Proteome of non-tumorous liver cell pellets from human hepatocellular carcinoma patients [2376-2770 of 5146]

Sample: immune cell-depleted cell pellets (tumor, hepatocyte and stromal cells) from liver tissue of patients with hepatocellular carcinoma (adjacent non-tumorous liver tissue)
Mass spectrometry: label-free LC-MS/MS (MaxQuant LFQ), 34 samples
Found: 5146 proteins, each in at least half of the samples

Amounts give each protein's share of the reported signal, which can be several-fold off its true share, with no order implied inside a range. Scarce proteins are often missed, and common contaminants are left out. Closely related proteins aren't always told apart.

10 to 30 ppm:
AARS2 Alanine--tRNA ligase, mitochondrial
ABLIM1 Actin-binding LIM protein 1
ACIN1 Apoptotic chromatin condensation inducer in the nucleus
ACOT8 Acyl-coenzyme A thioesterase 8
ACYP2 Acylphosphatase-2
ADPGK ADP-dependent glucokinase
ADSS1 Adenylosuccinate synthetase isozyme 1
AGO2 Protein argonaute-2
AIF1 Allograft inflammatory factor 1
AKT2 RAC-beta serine/threonine-protein kinase
ALDH1A2 Retinal dehydrogenase 2
ALG13 UDP-N-acetylglucosamine transferase subunit ALG13
ALYREF THO complex subunit 4
ANG Angiogenin
ANO6 Anoctamin-6
ANXA13 Annexin A13
AP3M1 AP-3 complex subunit mu-1
ARAF Serine/threonine-protein kinase A-Raf
ARFIP1 Arfaptin-1
ARHGEF1 Rho guanine nucleotide exchange factor 1
ARHGEF12 Rho guanine nucleotide exchange factor 12
ARL3 ADP-ribosylation factor-like protein 3
ARL8A ADP-ribosylation factor-like protein 8A
ARMC10 Armadillo repeat-containing protein 10
ARPC1B Actin-related protein 2/3 complex subunit 1B
ARSD Arylsulfatase D
ATL2 Atlastin-2
ATP11C Phospholipid-transporting ATPase IG
ATP6V0A1 V-type proton ATPase 116 kDa subunit a 1
ATP6V1F V-type proton ATPase subunit F
ATP6V1H V-type proton ATPase subunit H
ATPAF2 ATP synthase mitochondrial F1 complex assembly factor 2
BAG6 Large proline-rich protein BAG6
BCAT2 Branched-chain-amino-acid aminotransferase, mitochondrial
BOK Bcl-2-related ovarian killer protein
BRCC3 Lys-63-specific deubiquitinase BRCC36
BRIX1 Ribosome biogenesis protein BRX1 homolog
BRK1 Protein BRICK1
BROX BRO1 domain-containing protein BROX
BSG Basigin
BZW2 eIF5-mimic protein 1
CAMP Cathelicidin antimicrobial peptide
CAPG Macrophage-capping protein
CAPRIN1 Caprin-1
CASP6 Caspase-6
CCAR1 Cell division cycle and apoptosis regulator protein 1
CCDC25 Coiled-coil domain-containing protein 25
CCDC51 Mitochondrial potassium channel
CCDC90B Coiled-coil domain-containing protein 90B, mitochondrial
CD47 Leukocyte surface antigen CD47
CD9 CD9 antigen
CD99 CD99 antigen
CDC5L Cell division cycle 5-like protein
CDH1 Cadherin-1
CDK5 Cyclin-dependent kinase 5
CDO1 Cysteine dioxygenase type 1
CDS2 Phosphatidate cytidylyltransferase 2
CEACAM1 Cell adhesion molecule CEACAM1
CGNL1 Cingulin-like protein 1
CHERP Calcium homeostasis endoplasmic reticulum protein
CHMP2A Charged multivesicular body protein 2a
CIAPIN1 Anamorsin
CKAP5 Cytoskeleton-associated protein 5
CLEC4M C-type lectin domain family 4 member M
CLMN Calmin
CMTR1 Cap-specific mRNA (nucleoside-2'-O-)-methyltransferase 1
CNN1 Calponin-1
COL3A1 Collagen alpha-1(III) chain
COL6A6 Collagen alpha-6(VI) chain
COMMD2 COMM domain-containing protein 2
COMMD9 COMM domain-containing protein 9
COX7A2L Cytochrome c oxidase subunit 7A2-like, mitochondrial
COX8A Cytochrome c oxidase subunit 8A, mitochondrial
CPB2 Carboxypeptidase B2
CPN2 Carboxypeptidase N subunit 2
CPQ Carboxypeptidase Q
CPSF7 Cleavage and polyadenylation specificity factor subunit 7
CTPS1 CTP synthase 1
CTPS2 CTP synthase 2
CTTN Src substrate cortactin
DAZAP1 DAZ-associated protein 1
DCAKD Dephospho-CoA kinase domain-containing protein
DCPS m7GpppX diphosphatase
DCTN3 Dynactin subunit 3
DDC Aromatic-L-amino-acid decarboxylase
DDX23 Probable ATP-dependent RNA helicase DDX23
DDX27 Probable ATP-dependent RNA helicase DDX27
DDX60 Probable ATP-dependent RNA helicase DDX60
DEPTOR DEP domain-containing mTOR-interacting protein
DGUOK Deoxyguanosine kinase, mitochondrial
DIS3 Exosome complex exonuclease RRP44
DNAJC25 DnaJ homolog subfamily C member 25
DRG2 Developmentally-regulated GTP-binding protein 2
EDC4 Enhancer of mRNA-decapping protein 4
EIF1AX Eukaryotic translation initiation factor 1A, X-chromosomal
EIF2A Eukaryotic translation initiation factor 2A
EIF2B2 Translation initiation factor eIF2B subunit beta
EIF2B4 Translation initiation factor eIF2B subunit delta
EIF3J Eukaryotic translation initiation factor 3 subunit J
ELMOD2 ELMO domain-containing protein 2
ELP1 Elongator complex protein 1
ELP2 Elongator complex protein 2
EMD Emerin
ENG Endoglin
ENO2 Gamma-enolase
EPS15 Epidermal growth factor receptor substrate 15
ERGIC2 Endoplasmic reticulum-Golgi intermediate compartment protein 2
ETFRF1 Electron transfer flavoprotein regulatory factor 1
EXOC2 Exocyst complex component 2
EXOC5 Exocyst complex component 5
F11R Junctional adhesion molecule A
F12 Coagulation factor XII
FABP4 Fatty acid-binding protein, adipocyte
FAM136A Protein FAM136A
FAM210A Protein FAM210A
FARSA Phenylalanine--tRNA ligase alpha subunit
FBXO22 F-box only protein 22
FBXO7 F-box only protein 7
FCSK L-fucose kinase
FHIP2A FHF complex subunit HOOK interacting protein 2A
FHL2 Four and a half LIM domains protein 2
FKBP15 FK506-binding protein 15
FLAD1 FAD synthase
FXN Frataxin, mitochondrial
FXR1 RNA-binding protein FXR1
GAK Cyclin-G-associated kinase
GAPVD1 GTPase-activating protein and VPS9 domain-containing protein 1
GAR1 H/ACA ribonucleoprotein complex subunit 1
GBA1 Lysosomal acid glucosylceramidase
GFER FAD-linked sulfhydryl oxidase ALR
GGT1/GGT3P Glutathione hydrolase 1 proenzyme
GLYR1 Cytokine-like nuclear factor N-PAC
GMPS GMP synthase [glutamine-hydrolyzing]
GNA11 Guanine nucleotide-binding protein subunit alpha-11
GNG5 Guanine nucleotide-binding protein G(I)/G(S)/G(O) subunit gamma-5
GNPAT Dihydroxyacetone phosphate acyltransferase
GNS N-acetylglucosamine-6-sulfatase
GOLGB1 Golgin subfamily B member 1
GOLPH3 Golgi phosphoprotein 3
GPD2 Glycerol-3-phosphate dehydrogenase, mitochondrial
GPX2 Glutathione peroxidase 2
H1-5 Histone H1.5
HACD2 Very-long-chain (3R)-3-hydroxyacyl-CoA dehydratase 2
HBS1L HBS1-like protein
HCFC1 Host cell factor 1
HCK Tyrosine-protein kinase HCK
HDDC3 Guanosine-3',5'-bis(diphosphate) 3'-pyrophosphohydrolase MESH1
HDHD2 Haloacid dehalogenase-like hydrolase domain-containing protein 2
HEATR1 HEAT repeat-containing protein 1
HERC4 Probable E3 ubiquitin-protein ligase HERC4
HINT3 Adenosine 5'-monophosphoramidase HINT3
HLA-DPB1 HLA class II histocompatibility antigen, DP beta 1 chain
HLA-DQB1 HLA class II histocompatibility antigen, DQ beta 1 chain
HMOX2 Heme oxygenase 2
HPR Haptoglobin-related protein
HSPE1-MOB4 10 kDa heat shock protein, mitochondrial
HTATSF1 17S U2 SnRNP complex component HTATSF1
ICAM1 Intercellular adhesion molecule 1
IDNK Probable gluconokinase
IGHV3-7/IGHV3-21/IGHV3-48/… Immunoglobulin heavy variable 3-7
IGKV3-15/IGKV3D-7 Immunoglobulin kappa variable 3-15
IGKV4-1 Immunoglobulin kappa variable 4-1
IMPA1 Inositol monophosphatase 1
INSR Insulin receptor
ITGAM Integrin alpha-M
ITGB5 Integrin beta-5
ITPA Inosine triphosphate pyrophosphatase
KLC4 Kinesin light chain 4
KLKB1 Plasma kallikrein
LAMTOR1 Ragulator complex protein LAMTOR1
LAMTOR2 Ragulator complex protein LAMTOR2
LEMD2 LEM domain-containing protein 2
LIPC Hepatic triacylglycerol lipase
LMCD1 LIM and cysteine-rich domains protein 1
LNPK Endoplasmic reticulum junction formation protein lunapark
LONP2 Lon protease homolog 2, peroxisomal
LSM2 U6 snRNA-associated Sm-like protein LSm2
LSM8 U6 snRNA-associated Sm-like protein LSm8
LXN Latexin
MAN1A1 Mannosyl-oligosaccharide 1,2-alpha-mannosidase IA
MAP1S Microtubule-associated protein 1S
MAP4K4 Mitogen-activated protein kinase kinase kinase kinase 4
MAPK3 Mitogen-activated protein kinase 3
MARCHF5 E3 ubiquitin-protein ligase MARCHF5
MBNL1 Muscleblind-like protein 1
MCFD2 Multiple coagulation factor deficiency protein 2
METAP1 Methionine aminopeptidase 1
MLKL Mixed lineage kinase domain-like protein
MPP1 55 kDa erythrocyte membrane protein
MRE11 Double-strand break repair protein MRE11
MRI1 Methylthioribose-1-phosphate isomerase
MRPL22 Large ribosomal subunit protein uL22m
MRPL3 Large ribosomal subunit protein uL3m
MRPL37 Large ribosomal subunit protein mL37
MRPL38 Large ribosomal subunit protein mL38
MRPL44 Large ribosomal subunit protein mL44
MRPL45 Large ribosomal subunit protein mL45
MRPS2 Small ribosomal subunit protein uS2m
MRPS25 Small ribosomal subunit protein mS25
MRPS26 Small ribosomal subunit protein mS26
MRPS34 Small ribosomal subunit protein mS34
MSRB2 Methionine-R-sulfoxide reductase B2, mitochondrial
MT-ND4 NADH-ubiquinone oxidoreductase chain 4
MT-ND5 NADH-ubiquinone oxidoreductase chain 5
MTM1 Myotubularin
MYD88 Myeloid differentiation primary response protein MyD88
MYOF Myoferlin
NAA50 N-alpha-acetyltransferase 50
NAE1 NEDD8-activating enzyme E1 regulatory subunit
NAP1L1 Nucleosome assembly protein 1-like 1
NCEH1 Neutral cholesterol ester hydrolase 1
NDUFAF4 NADH dehydrogenase [ubiquinone] 1 alpha subcomplex assembly factor 4
NDUFB11 NADH dehydrogenase [ubiquinone] 1 beta subcomplex subunit 11, mitochondrial
NDUFB2 NADH dehydrogenase [ubiquinone] 1 beta subcomplex subunit 2, mitochondrial
NDUFB8 NADH dehydrogenase [ubiquinone] 1 beta subcomplex subunit 8, mitochondrial
NHERF2 Na(+)/H(+) exchange regulatory cofactor NHE-RF2
NIF3L1 NIF3-like protein 1
NMD3 60S ribosomal export protein NMD3
NT5C 5'(3')-deoxyribonucleotidase, cytosolic type
NUBP1 Cytosolic Fe-S cluster assembly factor NUBP1
NUBP2 Cytosolic Fe-S cluster assembly factor NUBP2
NUBPL Iron-sulfur cluster transfer protein NUBPL
NUDCD2 NudC domain-containing protein 2
NUP107 Nuclear pore complex protein Nup107
NUP133 Nuclear pore complex protein Nup133
NUP85 Nuclear pore complex protein Nup85
NUP98 Nuclear pore complex protein Nup98-Nup96
OAS1 2'-5'-oligoadenylate synthase 1
OAT Ornithine aminotransferase, mitochondrial
OGFR Opioid growth factor receptor
OLFML1 Olfactomedin-like protein 1
OSBPL9 Oxysterol-binding protein-related protein 9
OTULIN Ubiquitin thioesterase otulin
OXA1L Mitochondrial inner membrane protein OXA1L
OXLD1 Oxidoreductase-like domain-containing protein 1
OXSM 3-oxoacyl-[acyl-carrier-protein] synthase, mitochondrial
P4HA1 Prolyl 4-hydroxylase subunit alpha-1
PAIP1 Polyadenylate-binding protein-interacting protein 1
PALS2 Protein PALS2
PANK4 4'-phosphopantetheine phosphatase
PAXX Protein PAXX
PBDC1 Protein PBDC1
PCYT1A Choline-phosphate cytidylyltransferase A
PDCD10 Programmed cell death protein 10
PDCD11 Protein RRP5 homolog
PDCD4 Programmed cell death protein 4
PDPR Pyruvate dehydrogenase phosphatase regulatory subunit, mitochondrial
PDS5B Sister chromatid cohesion protein PDS5 homolog B
PEA15 Astrocytic phosphoprotein PEA-15
PEF1 Peflin
PEX11G Peroxisomal membrane protein 11C
PHPT1 14 kDa phosphohistidine phosphatase
PHYKPL 5-phosphohydroxy-L-lysine phospho-lyase
PI4K2A Phosphatidylinositol 4-kinase type 2-alpha
PIP4K2C Phosphatidylinositol 5-phosphate 4-kinase type-2 gamma
PLBD1 Phospholipase B-like 1
PLRG1 Pleiotropic regulator 1
PLSCR1 Phospholipid scramblase 1
PLXNB2 Plexin-B2
POLR2B DNA-directed RNA polymerase II subunit RPB2
PPFIBP1 Liprin-beta-1
PPME1 Protein phosphatase methylesterase 1
PPP2R5A Serine/threonine-protein phosphatase 2A 56 kDa regulatory subunit alpha isoform
PPP3CB Serine/threonine-protein phosphatase 2B catalytic subunit beta isoform
PPP6R2 Serine/threonine-protein phosphatase 6 regulatory subunit 2
PRMT5 Protein arginine N-methyltransferase 5
PRPF40A Pre-mRNA-processing factor 40 homolog A
PRPS2 Ribose-phosphate pyrophosphokinase 2
PRPSAP1 Phosphoribosyl pyrophosphate synthase-associated protein 1
PRRC1 Protein PRRC1
PRRC2C Protein PRRC2C
PSIP1 PC4 and SFRS1-interacting protein
PTBP3 Polypyrimidine tract-binding protein 3
PTGR3 Prostaglandin reductase 3
PTPMT1 Phosphatidylglycerophosphatase and protein-tyrosine phosphatase 1
PTPN1 Tyrosine-protein phosphatase non-receptor type 1
PTPRF Receptor-type tyrosine-protein phosphatase F
PUM1 Pumilio homolog 1
PYCR3 Pyrroline-5-carboxylate reductase 3
QTRT1 Queuine tRNA-ribosyltransferase catalytic subunit 1
RAB12 Ras-related protein Rab-12
RAB1B Ras-related protein Rab-1B
RAB27A Ras-related protein Rab-27A
RAB43 Ras-related protein Rab-43
RAD50 DNA repair protein RAD50
RAP1A Ras-related protein Rap-1A
RBM12 RNA-binding protein 12
RBM4/RBM4B RNA-binding protein 4
RBM47 RNA-binding protein 47
RBMXL1 RNA binding motif protein, X-linked-like-1
RCC2 Protein RCC2
RDH13 Retinol dehydrogenase 13
RELA Transcription factor p65
RHOT1 Mitochondrial Rho GTPase 1
RIC8A Chaperone Ric-8A
RIPK1 Receptor-interacting serine/threonine-protein kinase 1
RMC1 Regulator of MON1-CCZ1 complex
ROCK1 Rho-associated protein kinase 1
ROMO1 Reactive oxygen species modulator 1
RRAGA/RRAGB Ras-related GTP-binding protein A
RRAGC Ras-related GTP-binding protein C
RRP12 RRP12-like protein
RTCA RNA 3'-terminal phosphate cyclase
RTN4IP1 NAD(P)H oxidoreductase RTN4IP1, mitochondrial
RUFY1 RUN and FYVE domain-containing protein 1
SAA4 Serum amyloid A-4 protein
SCFD2 Sec1 family domain-containing protein 2
SCRIB Protein scribble homolog
SDF4 45 kDa calcium-binding protein
SDS L-serine dehydratase/L-threonine deaminase
SEC11C Signal peptidase complex catalytic subunit SEC11C
SEC14L4 SEC14-like protein 4
SEC16A Protein transport protein Sec16A
SEC16B Protein transport protein Sec16B
SEC61B Protein transport protein Sec61 subunit beta
SEH1L Nucleoporin SEH1
SELENOF Selenoprotein F
SEPHS1 Selenide, water dikinase 1
SEPTIN6 Septin-6
SERPINF1 Pigment epithelium-derived factor
SF3B6 Splicing factor 3B subunit 6
SLC22A7 Solute carrier family 22 member 7
SLC25A25 Mitochondrial adenyl nucleotide antiporter SLC25A25
SLC33A1 Acetyl-coenzyme A transporter 1
SLC39A7 Zinc transporter SLC39A7
SLC3A2 Amino acid transporter heavy chain SLC3A2
SLFN5 Schlafen family member 5
SNAP23 Synaptosomal-associated protein 23
SNX12 Sorting nexin-12
SNX18 Sorting nexin-18
SPAG9 C-Jun-amino-terminal kinase-interacting protein 4
SPATA20 Spermatogenesis-associated protein 20
SPP2 Secreted phosphoprotein 24
SQLE Squalene monooxygenase
SQSTM1 Sequestosome-1
SRM Spermidine synthase
SRSF2 Serine/arginine-rich splicing factor 2
SSR3 Translocon-associated protein subunit gamma
STAG2 Cohesin subunit SA-2
STAMBP STAM-binding protein
STEAP4 Metalloreductase STEAP4
STX4 Syntaxin-4
STXBP3 Syntaxin-binding protein 3
SULT1A4/SULT1A3 Sulfotransferase 1A4
SUMO2 Small ubiquitin-related modifier 2
SUPT5H Transcription elongation factor SPT5
SYNE1
SYNGR2 Synaptogyrin-2
SYVN1 E3 ubiquitin-protein ligase synoviolin
TAP2 Antigen peptide transporter 2
TAPT1 Transmembrane anterior posterior transformation protein 1 homolog
TATDN1 Deoxyribonuclease TATDN1
TBC1D17 TBC1 domain family member 17
TBC1D5 TBC1 domain family member 5
TBCA Tubulin-specific chaperone A
TBCB Tubulin-folding cofactor B
TBL1XR1 F-box-like/WD repeat-containing protein TBL1XR1
TCERG1 Transcription elongation regulator 1
THOC2 THO complex subunit 2
THYN1 Thymocyte nuclear protein 1
TIMM10 Mitochondrial import inner membrane translocase subunit Tim10
TIMM8B Mitochondrial import inner membrane translocase subunit Tim8 B
TM9SF1 Transmembrane 9 superfamily member 1
TM9SF4 Transmembrane 9 superfamily member 4
TMEM11 Transmembrane protein 11, mitochondrial
TMEM120A Transmembrane protein 120A
TMEM135 Transmembrane protein 135
TMEM14C Transmembrane protein 14C
TMLHE Trimethyllysine dioxygenase, mitochondrial
TMX2 Thioredoxin-related transmembrane protein 2
TMX4 Thioredoxin-related transmembrane protein 4
TNS3 Tensin-3
TOM1 Target of Myb1 membrane trafficking protein
TPM2 Tropomyosin beta chain
TRAPPC3 Trafficking protein particle complex subunit 3
TRMT112 Multifunctional methyltransferase subunit TRM112-like protein
UBA3 NEDD8-activating enzyme E1 catalytic subunit
UBE3A Ubiquitin-protein ligase E3A
UBR1 E3 ubiquitin-protein ligase UBR1
UFD1 Ubiquitin recognition factor in ER-associated degradation protein 1
VIL1 Villin-1
VPS13A Intermembrane lipid transfer protein VPS13A
VPS26C Vacuolar protein sorting-associated protein 26C
VPS33B Vacuolar protein sorting-associated protein 33B
VPS45 Vacuolar protein sorting-associated protein 45
VPS51 Vacuolar protein sorting-associated protein 51 homolog
VSNL1 Visinin-like protein 1
WBP2 WW domain-binding protein 2
WDFY1 WD repeat and FYVE domain-containing protein 1
WDR18 WD repeat-containing protein 18
XPNPEP3 Xaa-Pro aminopeptidase 3
XPOT Exportin-T
XRN2 5'-3' exoribonuclease 2
YBX1 Y-box-binding protein 1
ZW10 Centromere/kinetochore protein zw10 homolog